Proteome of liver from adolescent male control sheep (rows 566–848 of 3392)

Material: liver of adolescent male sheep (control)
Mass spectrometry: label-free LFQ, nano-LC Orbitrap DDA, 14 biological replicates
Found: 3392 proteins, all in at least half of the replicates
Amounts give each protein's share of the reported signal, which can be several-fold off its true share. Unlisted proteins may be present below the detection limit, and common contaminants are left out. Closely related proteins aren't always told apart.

symbol	name	matched species	abundance (%)
COL14A1	Collagen type XIV alpha 1 chain	Ovis aries	0.02
MATR3	Uncharacterized protein	Sus scrofa	0.019
ALDH4A1	Delta-1-pyrroline-5-carboxylate dehydrogenase, mitochondrial	Bos taurus	0.019
eef1d	Eukaryotic translation elongation factor 1 delta transcript variant 2	Bos taurus	0.019
B2LSM5	Lipase	Ovis aries	0.019
TUBB4A	Tubulin beta-4A chain	Bos taurus	0.019
PSMA7	Proteasome subunit alpha type-7	Bos taurus	0.019
CCT6A	T-complex protein 1 subunit zeta	Bos taurus	0.019
ENTPD5	Ectonucleoside triphosphate diphosphohydrolase 5	Sus scrofa	0.019
CISD1	CDGSH iron-sulfur domain-containing protein 1	Bos taurus	0.019
GLDC	Glycine cleavage system P protein	Bos taurus	0.019
ACAT1	Acetyl-CoA acetyltransferase, mitochondrial	Bos taurus	0.019
MAN2B1	Alpha-mannosidase	Ovis aries	0.019
ALDH16A1	Aldehyde dehydrogenase family 16 member A1	Ovis aries	0.019
MPST	Mercaptopyruvate sulfurtransferase	Sus scrofa	0.019
MCEE	Methylmalonyl-CoA epimerase	Ovis aries	0.019
VCL	Vinculin	Bos taurus	0.019
F2	Prothrombin	Ovis aries	0.019
HDGF	Heparin binding growth factor	Ovis aries	0.019
G3MWH0	Uncharacterized protein	Bos taurus	0.019
CYCS	Cytochrome c	Ovis aries	0.019
W5PP77	Uncharacterized protein	Ovis aries	0.019
DLAT	Dihydrolipoyllysine-residue acetyltransferase component of pyruvate dehydrogenase complex	Bos taurus	0.018
YWHAZ	14-3-3 protein zeta/delta	Bos taurus	0.018
ACTR2	Actin-related protein 2	Bos taurus	0.018
SLC25A10	Mitochondrial dicarboxylate carrier	Bos taurus	0.018
RPL5	Large ribosomal subunit protein uL18	Bos taurus	0.018
P4HB	Protein disulfide-isomerase	Bos taurus	0.018
PIPOX	Pipecolic acid and sarcosine oxidase	Ovis aries	0.018
EPRS	Glutamyl-prolyl-tRNA synthetase	Ovis aries	0.018
SCCPDH	Saccharopine dehydrogenase (putative)	Ovis aries	0.018
COPG1	Coatomer subunit gamma-1	Bos taurus	0.018
CTSD	Cathepsin D	Ovis aries	0.018
AGXT	Serine--pyruvate aminotransferase	Bos taurus	0.017
ISOC1	Isochorismatase domain-containing protein 1	Bos taurus	0.017
HNRNPL	Heterogeneous nuclear ribonucleoprotein L	Bos taurus	0.017
W5QAS1	Uncharacterized protein	Ovis aries	0.017
ARF1/ARF3	ADP-ribosylation factor 1	Bos taurus	0.017
HPRT1	Hypoxanthine-guanine phosphoribosyltransferase	Sus scrofa	0.017
LOC101110177	UDP-glucuronosyltransferase	Ovis aries	0.017
RPS2	Small ribosomal subunit protein uS5	Bos taurus	0.017
SULT1B1	Sulfotransferase	Ovis aries	0.017
EIF4G1	Eukaryotic translation initiation factor 4 gamma 1	Ovis aries	0.017
RPL7A	Large ribosomal subunit protein eL8	Bos taurus	0.017
LOC101109212	60S ribosomal protein L6	Ovis aries	0.017
CAP1	Adenylyl cyclase-associated protein 1	Bos taurus	0.017
W5PL86	Uncharacterized protein	Ovis aries	0.017
LOC100064020	Cytochrome P450 family 4 subfamily A member 11	Equus caballus	0.017
GCHFR	GTP cyclohydrolase 1 feedback regulatory protein	Bos taurus	0.017
SARDH	Sarcosine dehydrogenase	Bos taurus	0.017
RTEL1	Regulator of telomere elongation helicase 1	Bos taurus	0.017
XDH	Xanthine dehydrogenase	Ovis aries	0.017
HBB	Hemoglobin subunit beta	Equus caballus	0.017
PSMA2	Proteasome subunit alpha type-2	Bos taurus	0.016
RPL10/RPL10L	Large ribosomal subunit protein uL16	Ovis aries	0.016
ATP5MK	ATP synthase F(0) complex subunit k, mitochondrial	Bos taurus	0.016
YWHAG	14-3-3 protein gamma	Ovis aries	0.016
RPS13	Small ribosomal subunit protein uS15	Bos taurus	0.016
SLC25A20	Solute carrier family 25 member 20	Equus caballus	0.016
NIT2	Omega-amidase NIT2	Bos taurus	0.016
SEC14L6	SEC14 like lipid binding 6	Ovis aries	0.016
GFPT1	GFPT1 protein	Bos taurus	0.016
C2	Uncharacterized protein	Ovis aries	0.016
LOC101102413	Uncharacterized protein	Ovis aries	0.016
PKM	Pyruvate kinase	Ovis aries	0.016
HSD17B4	Hydroxysteroid (17-beta) dehydrogenase 4	Bos taurus	0.016
DDB1	DNA damage-binding protein 1	Bos taurus	0.016
PSMD1	PSMD1 protein	Bos taurus	0.016
PFKL	ATP-dependent 6-phosphofructokinase	Ovis aries	0.016
CAND1	Cullin associated and neddylation dissociated 1	Ovis aries	0.016
YWHAB	14-3-3 protein beta/alpha	Sus scrofa	0.016
GOT2	Aspartate aminotransferase, mitochondrial	Sus scrofa	0.016
PRKCSH	Protein kinase C substrate 80K-H	Ovis aries	0.016
CLIC4	Chloride intracellular channel protein 4	Bos taurus	0.016
NDUFA10	NADH dehydrogenase [ubiquinone] 1 alpha subcomplex subunit 10, mitochondrial	Ovis aries	0.016
ALDH5A1	Aldehyde dehydrogenase 5 family member A1	Ovis aries	0.016
NDUFA9	Uncharacterized protein	Ovis aries	0.016
DPYSL2	Dihydropyrimidinase-related protein 2	Bos taurus	0.016
F7CNE5	Sulfotransferase	Equus caballus	0.016
CPT1A	Carnitine O-palmitoyltransferase	Bos taurus	0.016
ovar-MHCI-D3	MHC class I antigen	Ovis aries	0.015
AASS	Aminoadipate-semialdehyde synthase	Ovis aries	0.015
VAPB	Vesicle-associated membrane protein-associated protein B	Bos taurus	0.015
BBOX1	Gamma-butyrobetaine hydroxylase 1	Ovis aries	0.015
NADK2	NAD kinase 2, mitochondrial	Ovis aries	0.015
RBBP9	RB binding protein 9, serine hydrolase	Ovis aries	0.015
W5PVY6	Uncharacterized protein	Ovis aries	0.015
GLYCTK	Glycerate kinase	Ovis aries	0.015
LCP1	Lymphocyte cytosolic protein 1	Ovis aries	0.015
RPL30	Large ribosomal subunit protein eL30	Bos taurus	0.015
DPP3	Dipeptidyl peptidase 3	Bos taurus	0.015
RPS16	Small ribosomal subunit protein uS9	Bos taurus	0.015
CAPZA1	F-actin-capping protein subunit alpha-1	Sus scrofa	0.015
PRELP	Proline and arginine rich end leucine rich repeat protein	Ovis aries	0.015
LSS	Terpene cyclase/mutase family member	Ovis aries	0.015
MCM7	DNA replication licensing factor MCM7	Bos taurus	0.015
LOC100065767	Amine oxidase	Equus caballus	0.015
RPL3	Large ribosomal subunit protein uL3	Bos taurus	0.015
GCSH	Glycine cleavage system H protein, mitochondrial	Bos taurus	0.015
AMDHD1	Amidohydrolase domain containing 1	Ovis aries	0.015
CTH	Cystathionine gamma-lyase	Ovis aries	0.015
AS3MT	Arsenite methyltransferase	Ovis aries	0.015
PGK1	Phosphoglycerate kinase 1	Equus caballus	0.015
ASPH	Aspartate beta-hydroxylase	Ovis aries	0.015
MACF1	Microtubule-actin crosslinking factor 1	Ovis aries	0.015
PTBP1	Polypyrimidine tract-binding protein 1	Bos taurus	0.015
ISOC2	Isochorismatase domain containing 2	Ovis aries	0.015
SLC25A3	Uncharacterized protein	Ovis aries	0.015
LACTB	Uncharacterized protein	Sus scrofa	0.015
MYO1C	Myosin IC	Ovis aries	0.015
PTGES3	Prostaglandin E synthase 3	Bos taurus	0.015
LTA4H	Leukotriene A(4) hydrolase	Ovis aries	0.015
GSTM3	Glutathione S-transferase	Bos taurus	0.015
STAT1	Signal transducer and activator of transcription	Ovis aries	0.014
CYP2C18	Cytochrome P450, family 2, subfamily C, polypeptide 18	Bos taurus	0.014
AP2B1	AP-2 complex subunit beta	Bos taurus	0.014
NAPA	Alpha-soluble NSF attachment protein	Bos taurus	0.014
CYP8B1	Cytochrome P450 family 8 subfamily B member 1	Ovis aries	0.014
ACADM	Medium-chain specific acyl-CoA dehydrogenase, mitochondrial	Sus scrofa	0.014
RPL7	Large ribosomal subunit protein uL30	Bos taurus	0.014
RPS4	Small ribosomal subunit protein eS4	Bos taurus	0.014
CTSZ	Cathepsin Z	Bos taurus	0.014
RPL12	Large ribosomal subunit protein uL11	Bos taurus	0.014
W5QB25	Uncharacterized protein	Ovis aries	0.014
EIF4A2	Eukaryotic initiation factor 4A-II	Bos taurus	0.014
ATP5PF	ATP synthase peripheral stalk subunit F6, mitochondrial	Bos taurus	0.014
APMAP	Adipocyte plasma membrane associated protein	Ovis aries	0.014
DHX9	ATP-dependent RNA helicase A	Bos taurus	0.014
MTAP	S-methyl-5-thioadenosine phosphorylase	Ovis aries	0.014
RAB2A	Ras-related protein Rab-2A-like protein	Equus caballus	0.014
TRAP1	TNF receptor associated protein 1	Ovis aries	0.014
SERPINH1	Serpin H1	Bos taurus	0.014
W5QHZ5	Uncharacterized protein	Ovis aries	0.014
LRRC59	Leucine-rich repeat-containing protein 59	Bos taurus	0.014
LOC101110449	UDP-glucuronosyltransferase	Ovis aries	0.014
TTLL12	Tubulin tyrosine ligase like 12	Ovis aries	0.014
RUSC1	RUN and SH3 domain containing 1	Ovis aries	0.014
CNPY2	Canopy 2 homolog (Zebrafish)	Bos taurus	0.014
HEBP1	Heme binding protein 1	Ovis aries	0.014
EHD3	EH domain containing 3	Ovis aries	0.014
USO1	USO1 vesicle transport factor	Ovis aries	0.014
ABCD3	ABCD3 protein	Bos taurus	0.014
TMED9	Transmembrane p24 trafficking protein 9	Sus scrofa	0.014
DDX39B	Spliceosome RNA helicase DDX39B	Bos taurus	0.013
TPP1	Tripeptidyl peptidase 1	Ovis aries	0.013
CS	Citrate synthase	Ovis aries	0.013
LOC101118372	Uncharacterized protein	Ovis aries	0.013
HNRNPF	Heterogeneous nuclear ribonucleoprotein F	Bos taurus	0.013
W5QHD5	Uncharacterized protein	Ovis aries	0.013
NSDHL	NAD(P) dependent steroid dehydrogenase-like	Ovis aries	0.013
RBP5	Retinol binding protein 5	Ovis aries	0.013
PSMD2	26S proteasome non-ATPase regulatory subunit 2	Bos taurus	0.013
NDUFV1	NADH dehydrogenase [ubiquinone] flavoprotein 1, mitochondrial	Bos taurus	0.013
RNH1	Ribonuclease/angiogenin inhibitor 1	Bos taurus	0.013
SF3B2	Splicing factor 3b subunit 2	Equus caballus	0.013
DSP	Desmoplakin	Bos taurus	0.013
RPL23	Large ribosomal subunit protein uL14	Bos taurus	0.013
SDHA	Succinate dehydrogenase (quinone)	Bos taurus	0.013
LOC100158003	Tubulin alpha chain	Sus scrofa	0.013
ACOX3	Acyl-coenzyme A oxidase	Ovis aries	0.013
LOC100300896	Sulfotransferase	Bos taurus	0.013
PSMA4	Proteasome subunit alpha type-4	Bos taurus	0.013
BCKDHA	BCKDHA protein	Bos taurus	0.013
KHK	Ketohexokinase	Ovis aries	0.013
GNE	Glucosamine (UDP-N-acetyl)-2-epimerase/N-acetylmannosamine kinase	Bos taurus	0.013
GK	Glycerol kinase	Bos taurus	0.013
LOC100515222	UDP-glucuronosyltransferase	Sus scrofa	0.013
SERPINA3-3/SERPINA3-4	Serpin A3-3	Bos taurus	0.013
SEC14L2	SEC14-like protein 2	Bos taurus	0.013
RDH16	Microsomal NAD+-dependent retinol dehydrogenase 4	Bos taurus	0.013
SURF4	Surfeit locus protein 4	Bos taurus	0.013
PDHA1	Pyruvate dehydrogenase E1 component subunit alpha	Equus caballus	0.013
HOXC13	Uncharacterized protein	Equus caballus	0.013
L1	Major capsid protein L1	Equus caballus papillomavirus 4	0.013
H2AFY	Core histone macro-H2A	Sus scrofa	0.013
GUSB	Beta-glucuronidase	Bos taurus	0.013
RPS11	Small ribosomal subunit protein uS17	Bos taurus	0.013
FKBP2	Peptidyl-prolyl cis-trans isomerase FKBP2	Bos taurus	0.013
ATP5MF	ATP synthase F(0) complex subunit f, mitochondrial	Bos taurus	0.013
GSN	Gelsolin isoform b	Ovis aries	0.013
TTC38	Tetratricopeptide repeat domain 38	Ovis aries	0.013
H	Hemagglutinin glycoprotein	Rinderpest virus	0.013
ISG17	Interferon stimulated gene 17	Capra hircus	0.013
NAXE	NAD(P)H-hydrate epimerase	Bos taurus	0.013
W5PJJ7	Uncharacterized protein	Ovis aries	0.013
NDUFS3	NADH:ubiquinone oxidoreductase core subunit S3	Equus caballus	0.013
CSE1L	Exportin-2	Bos taurus	0.012
DARS	Aspartyl-tRNA synthetase	Ovis aries	0.012
CORO1B	Coronin	Bos taurus	0.012
LOC101117146	Uncharacterized protein	Ovis aries	0.012
SSR4	Translocon-associated protein subunit delta	Bos taurus	0.012
TMED10	Transmembrane emp24 domain-containing protein 10	Bos taurus	0.012
DYNLL2	Dynein light chain 2, cytoplasmic	Bos taurus	0.012
CNDP2	Carnosine dipeptidase 2	Ovis aries	0.012
PDIA5	Protein disulfide isomerase family A member 5	Ovis aries	0.012
DIAPH1	Diaphanous related formin 1	Ovis aries	0.012
LOC101114861	Platelet glycoprotein 4	Capra hircus	0.012
PSMB1	Proteasome subunit beta type-1	Bos taurus	0.012
SAR1B	Small COPII coat GTPase SAR1B	Bos taurus	0.012
ATP1A1	Sodium/potassium-transporting ATPase subunit alpha-1	Ovis aries	0.012
MTHFD1	MTHFD1 protein	Bos taurus	0.012
RPL18	Uncharacterized protein	Ovis aries	0.012
ATP1B1	Sodium/potassium-transporting ATPase subunit beta-1	Ovis aries	0.012
TIMM8A	Mitochondrial import inner membrane translocase subunit Tim8 A	Bos taurus	0.012
APOA1	Apolipoprotein A1	Ovis aries	0.012
RIPK1	Receptor interacting serine/threonine kinase 1	Ovis aries	0.012
VPS35	Vacuolar protein sorting-associated protein 35	Bos taurus	0.012
GRHPR	Glyoxylate and hydroxypyruvate reductase	Bos taurus	0.012
COPB2	Coatomer subunit beta'	Bos taurus	0.012
MVD	Diphosphomevalonate decarboxylase	Ovis aries	0.012
ATL3	Atlastin GTPase 3	Bos taurus	0.012
KPNB1	Karyopherin subunit beta 1	Bos taurus	0.012
RPL21	Large ribosomal subunit protein eL21	Capra hircus	0.012
RPL24	Large ribosomal subunit protein eL24	Bos taurus	0.012
LOC101102605	Nucleophosmin	Sus scrofa	0.012
CBR4	3-oxoacyl-[acyl-carrier-protein] reductase	Bos taurus	0.012
SLC25A1	Solute carrier family 25 member 1	Equus caballus	0.012
GRN	Granulin precursor	Ovis aries	0.012
NUCB1	Nucleobindin 1	Ovis aries	0.012
DLST	Dihydrolipoyllysine-residue succinyltransferase component of 2-oxoglutarate dehydrogenase complex, mitochondrial	Bos taurus	0.012
EMILIN1	Elastin microfibril interfacer 1	Ovis aries	0.012
APOB	Apolipoprotein B	Ovis aries	0.012
COL12A1	Collagen type XII alpha 1 chain	Ovis aries	0.012
ILVBL	IlvB acetolactate synthase like	Ovis aries	0.012
CRYL1	Crystallin lambda 1	Ovis aries	0.011
LMAN1	LMAN1 protein	Bos taurus	0.011
PSMC5	26S proteasome regulatory subunit 8	Bos taurus	0.011
LOC101115172	Uncharacterized protein	Ovis aries	0.011
HNRNPA1	Heterogeneous nuclear ribonucleoprotein A1	Bos taurus	0.011
CYP7B1	Cytochrome P450 family 7 subfamily B member 1	Ovis aries	0.011
SRP54	Signal recognition particle subunit SRP54	Bos taurus	0.011
MCCC1	Methylcrotonoyl-CoA carboxylase 1	Ovis aries	0.011
PSMD5	Proteasome 26S subunit, non-ATPase 5	Ovis aries	0.011
ARPC1A	Actin-related protein 2/3 complex subunit 1A	Bos taurus	0.011
JUP	Junction plakoglobin	Bos taurus	0.011
HNRPD	Heterogeneous nuclear ribonucleoprotein D	Bos taurus	0.011
GCLC	Glutamate-cysteine ligase catalytic subunit	Ovis aries	0.011
HINT2	Adenosine 5'-monophosphoramidase HINT2	Bos taurus	0.011
RPL8	Large ribosomal subunit protein uL2	Bos taurus	0.011
SLC25A22	Mitochondrial glutamate carrier 1	Bos taurus	0.011
H1-2	Histone H1.2	Bos taurus	0.011
PGRMC2	Uncharacterized protein	Sus scrofa	0.011
VWA8	von Willebrand factor A domain containing 8	Ovis aries	0.011
LOC790811	LOC790811 protein	Bos taurus	0.011
SHMT2	Serine hydroxymethyltransferase	Ovis aries	0.011
CPOX	Coproporphyrinogen oxidase	Bos taurus	0.011
SEC24C	SEC24 homolog C, COPII coat complex component	Bos taurus	0.011
ATP5ME	ATP synthase F(0) complex subunit e, mitochondrial	Bos taurus	0.011
TMED2	Uncharacterized protein	Sus scrofa	0.011
ZC3H4	Uncharacterized protein	Bos taurus	0.011
ACTN4	Actinin alpha 4	Ovis aries	0.011
RPL38	Large ribosomal subunit protein eL38	Bos taurus	0.011
ACOX1	Acyl-coenzyme A oxidase	Ovis aries	0.011
OGDH	Oxoglutarate dehydrogenase	Ovis aries	0.011
CD163	CD163 molecule	Ovis aries	0.011
VARS	Valyl-tRNA synthetase	Bos taurus	0.011
NDUFV2	NADH dehydrogenase [ubiquinone] flavoprotein 2, mitochondrial	Bos taurus	0.011
SEC22B	SEC22 homolog B, vesicle trafficking protein (gene/pseudogene)	Bos taurus	0.011
RPL9	Large ribosomal subunit protein uL6	Bos taurus	0.011
AP2A1	AP-2 complex subunit alpha	Ovis aries	0.011
DHFR	Uncharacterized protein	Bos taurus	0.011
W5NXP6	Uncharacterized protein	Ovis aries	0.011
LOC107131189	protein-synthesizing GTPase	Bos taurus	0.011
RPN1	Dolichyl-diphosphooligosaccharide--protein glycosyltransferase subunit 1	Bos taurus	0.011
LACTB2	Endoribonuclease LACTB2	Bos taurus	0.011
LOC101102714	Lysozyme	Ovis aries	0.011
HYI	Hydroxypyruvate isomerase (putative)	Ovis aries	0.01
SPTA1	Spectrin alpha, erythrocytic 1	Ovis aries	0.01
LOC101113001	Cytochrome b-c1 complex subunit Rieske, mitochondrial	Ovis aries	0.01
LRP1	LDL receptor related protein 1	Ovis aries	0.01
LUM	Lumican	Ovis aries	0.01
HIST2H3PS2	Histone H3.2	Bos taurus	0.01
ALDOA	Fructose-bisphosphate aldolase	Bos taurus	0.01
SNX2	Sorting nexin-2	Bos taurus	0.01
ECHDC2	Enoyl-CoA hydratase domain-containing protein 2, mitochondrial	Bos taurus	0.01
CAPN2	Calpain-2 catalytic subunit	Bos taurus	0.01
SDSL	Serine dehydratase like	Ovis aries	0.01
GPX1	Glutathione peroxidase 1	Bos taurus	0.01
SEPTIN7	Septin-7	Bos taurus	0.01
SCO1	Protein SCO1 homolog, mitochondrial	Bos taurus	0.01
RPS15	Small ribosomal subunit protein uS19	Bos taurus	0.01
MANF	Mesencephalic astrocyte-derived neurotrophic factor	Bos taurus	0.01
FGGY	FGGY carbohydrate kinase domain containing	Bos taurus	0.01